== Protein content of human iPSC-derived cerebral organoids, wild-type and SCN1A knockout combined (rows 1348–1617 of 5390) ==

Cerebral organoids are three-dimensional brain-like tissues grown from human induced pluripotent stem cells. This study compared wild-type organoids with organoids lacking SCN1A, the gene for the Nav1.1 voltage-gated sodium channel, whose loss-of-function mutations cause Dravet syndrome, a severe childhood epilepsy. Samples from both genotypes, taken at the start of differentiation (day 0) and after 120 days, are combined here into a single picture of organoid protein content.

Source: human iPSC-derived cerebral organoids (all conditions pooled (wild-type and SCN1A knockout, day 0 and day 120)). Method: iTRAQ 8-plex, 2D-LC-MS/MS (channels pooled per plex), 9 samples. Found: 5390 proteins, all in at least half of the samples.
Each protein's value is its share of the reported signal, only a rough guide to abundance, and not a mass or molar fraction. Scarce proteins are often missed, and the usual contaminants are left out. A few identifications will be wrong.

gene	share (ppm)
CENPV	84
WDR12	84
GPD2	84
FKBP10	84
DST	84
CLTB	84
PAWR	84
SNX6	83
SEC13	83
UBE2M	83
IVD	83
PON2	83
PPP3R1	83
DYNLL1	83
GSS	83
BLVRB	82
SPTBN2	82
SUGT1	82
VPS4A	82
MESD	82
ECI2	82
CNBP	82
SV2A	81
AP1M1	81
PRKAR1A	81
FARP1	81
GPX4	81
NDUFV1	81
PPM1B	81
SKIC8	81
HINT2	81
TPD52L2	81
CYB5A	81
CCDC47	81
KIF3A	80
PTPRZ1	80
MMS19	80
CLIP2	80
TMED7	80
MYO6	80
LIN7C	80
GNG12	80
KIF1A	80
PPP3CA	79
SNRPF	79
ATL1	79
NUP62	79
USP10	79
BLVRA	79
MTX2	79
NANS	79
QPRT	79
CCAR1	79
DSP	79
RHEB	79
GRB2	79
TMOD2	78
CHERP	78
NAGLU	78
FKBP8	78
DRG1	78
CDC5L	78
PCCA	78
LANCL1	78
TIMM50	78
PTMS	78
METAP1	78
DIABLO	77
MAP1A	77
PPIF	77
TP53BP1	77
UBQLN4	77
SHTN1	77
PRRC2C	77
UBA3	77
CMPK1	77
CUL1	77
CDH2	77
CORO1A	77
DPP7	77
LRBA	77
CRTAP	76
ACTB	76
DPM1	76
ABCF1	76
IST1	76
PDCD6	76
U2SURP	76
SLC25A12	76
P4HA1	76
CD9	76
DCTPP1	76
MTHFD1L	75
PCCB	75
GLYR1	75
NAE1	75
ANXA1	75
PEPD	75
COPS8	75
SSR4	75
NHERF1	75
CYC1	75
UCHL3	75
DIAPH1	75
LAMP2	75
GNL1	75
EML4	75
DDX39A	74
MAP4K4	74
ZNF207	74
PPM1G	74
RIF1	74
DKC1	74
RPA2	74
ACOX1	74
MOGS	74
SNAP25	73
PPAT	73
RAB3GAP2	73
DNAJB11	73
ATP5MK	73
MAN2B1	73
OCRL	72
HEBP1	72
FTH1	72
PRKRA	72
CHMP5	72
CTBP1	72
GFM1	72
EDF1	72
DBNL	72
TXNDC17	72
NAGK	71
DNAJC5	71
POLR2H	71
PBDC1	71
MAT2B	71
PSMD5	71
NIPSNAP2	71
SUPT5H	71
OCIAD1	71
MTHFD2	71
TRMT10C	70
XPO7	70
TRA2A	70
NUP107	70
HLA-A	70
NUP160	70
PFDN6	70
BAG6	70
FLNC	70
ADK	70
GCC2	70
PMPCB	70
AGL	70
PLCB1	69
CDO1	69
ANXA3	69
SSR1	69
CAP2	69
EIF1	69
METAP2	69
ACTL6A	69
IPO4	69
AQP4	69
AIMP2	69
AGK	69
CFL2	68
RRP12	68
NXN	68
NDUFA9	68
PALM	68
SNW1	68
TUBA4A	68
ATP6V1D	68
ITGAV	68
UCHL5	68
ARMT1	68
SEPTIN6	68
RRS1	67
PHF5A	67
TSNAX	67
FBXO2	67
ELAC2	67
CYRIB	67
IDI1	67
FSD1	67
STAT1	67
ARFGEF1	67
QKI	67
RBPMS2	67
DDX27	66
EBNA1BP2	66
PPP6C	66
NECAB2	66
ANKFY1	66
AKR7A2	66
PGM3	66
WDR44	66
KYAT3	66
ADRM1	66
UFM1	66
MAN2C1	66
PRKCA	66
IDH3B	65
SH3PXD2B	65
CALB2	65
HTATSF1	65
NDUFA4	65
AP2S1	65
PTN	65
PPP2R5E	65
SNX3	65
CAMK2G	65
PSME2	65
NLGN4X/NLGN4Y	65
VASP	64
MYO18A	64
PDCD11	64
PCBP3	64
BCCIP	64
GATM	64
MYG1	64
SARS2	64
ABCF2	64
PCNP	63
EDC4	63
CAMK1	63
TNPO2	63
CD200	63
OSBPL8	63
CACNA2D2	63
ADD3	63
IMPA1	63
SNX12	63
RBPMS	63
NAA50	63
S100A11	63
DFFA	63
CNPY3	63
S100A6	63
ALDH3A2	63
ANXA7	63
PACSIN2	63
YARS2	63
DCXR	63
BCAS2	62
KIF21A	62
PC	62
ABI2	62
PHPT1	62
COPE	62
NCALD	62
ALDOB	62
PTK7	62
RPL36A	62
SYAP1	62
HGS	62
LSM8	62
POLR2A	62
IK	61
RAB3C	61
NDUFS8	61
PLCG1	61
EMC1	61
SLC25A24	61
NIT2	61
FAF2	61
GRWD1	61
CLUH	61